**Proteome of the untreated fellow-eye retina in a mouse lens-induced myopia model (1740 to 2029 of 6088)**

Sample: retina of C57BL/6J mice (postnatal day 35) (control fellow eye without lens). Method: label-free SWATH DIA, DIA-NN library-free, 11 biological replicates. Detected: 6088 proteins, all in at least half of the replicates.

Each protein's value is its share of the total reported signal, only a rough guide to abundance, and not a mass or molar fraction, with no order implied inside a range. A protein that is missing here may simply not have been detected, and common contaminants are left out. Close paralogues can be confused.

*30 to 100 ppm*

Aamdc
Abcb7
Abcf2
Abhd6
Acot2
Actr10
Acy1
Adprs
Ak2
Alkbh5
Apoe
Aqp4
Arfgap1
Armc10
Atp6ap2
Avl9
Baz1b
Bbs4
Bbs9
Bcl2l13
Brd3
Bsn
Bzw1
Cabp4
Calm1/Calm2/Calm3
Capn2
Capns1
Cars1
Casz1
Cbr4
Ccdc126
Cd2bp2
Cdh2
Chchd6
Chordc1
Ckap5
Clasp2
Clcn3
Clic1
Clptm1
Cnbp
Coa3
Coasy
Copg1
Coro1a
Cryba1
Cryba2
Csnk1a1
Cst3
Cstf3
Ctnnd2
Ctsf
Cyb5b
Czib
Dbnl
Dclk1
Dctn5
Des
Dhcr7
Dhrs7
Dip2b
Diras1
Dnajb2
Dnajc7
Dtymk
Dus3l
Eef1e1
Efhd2
Ehd1
Eif1a
Eif2b5
Eif3h
Eif3i
Eif5
Elavl4
Elovl4
Elp1
Emb
Emc1
Endod1
Endog
Ensa
Epn1
Eps15l1
Erg28
Ergic1
Eri3
Espn
Exoc7
Fam114a2
Fam177a1
Fbll1
Fip1l1
Fnta
Folr1
Fto
Gabrg2
Gad2
Gale
Gdpd1
Get1
Get4
Gk
Glrx
Gngt1
Golga1
Gorasp2
Gpd2
Gprin3
Gpsm1
Grb2
Gss
Gsto1
Gstz1
Gtf2b
Gtf2f2
Guca1b
Gucy2f
Hcn1
Hdgfl2
Hgs
Hkdc1
Hmgn1
Hmox2
Hpcal4
Hpf1
Hsd17b8
Icmt
Ide
Ilkap
Impact
Inpp5a
Ints1
Isoc2a
Ist1
Jam3
Kbtbd11
Kif1a
Kif21a
Kif5c
Klc4
Klhl11
Kmt5c
Kyat1
Lamtor2
Lap3
Lima1
Lipe
Lpcat1
Lrit3
Lrpap1
Luc7l
Map2k6
Mapda
Marchf5
Mark3
Mbd2
Mcat
Mcts1
Mdp1
Mef2d
Mfge8
Mfn2
Mlf2
Mpst
Nampt
Nat14
Nbea
Nefh
Nek7
Nfyc
Nit2
Nolc1
Nudcd1
Nudt2
Nup160
Ogt
Oplah
Ormdl1
Osbpl1a
Otx2
Oxr1
Oxsr1
Palm
Pax6
Pc
Pcyt1a
Pdcd10
Pdlim4
Pds5b
Phgdh
Pi4ka
Pip4k2b
Pithd1
Pklr
Pld3
Plec
Plpbp
Plpp2
Plpp3
Plscr1
Plxnb2
Pmm2
Pmpca
Pmpcb
Polr2b
Ppig
Ppm1g
Ppp3cc
Ppp6c
Prodh
Prpf6
Psme2
Ptcd1
Ptges2
Purg
Rab8a
Rab8b
Rbfox2
Rbm10
Rbm12
Rbm17
Rer1
Rmdn3
Rnf14
Rpe
Rps6kb2
Rraga
Sars2
Scrn2
Sdf2
Sec62
Setd7
Sfmbt1
Sh3bgrl
Sh3bgrl3
Slc24a4
Slc25a1
Slc25a10
Slc27a1
Slc4a3
Slc6a17
Smarca2
Smarce1
Snx27
Snx6
Son
Sorbs2
Spag9
Spcs1
Srm
Srp68
Srpk2
Srsf10
Stk39
Stmn1
Stoml2
Strbp
Sugp2
Tbca
Tbcb
Tdrd7
Them4
Thoc5
Timm50
Tln1
Tm9sf2
Tm9sf3
Tnfaip3
Tpbg
Trappc1
Trim2
Trim32
Tsfm
U2surp
Ube2o
Ubl5
Ubxn1
Uggt1
Umps
Usp39
Vcl
Vps26a
Vps45
Wdr48
Wdr5
Wdr82
Wrap73
Xrn2
Ybx1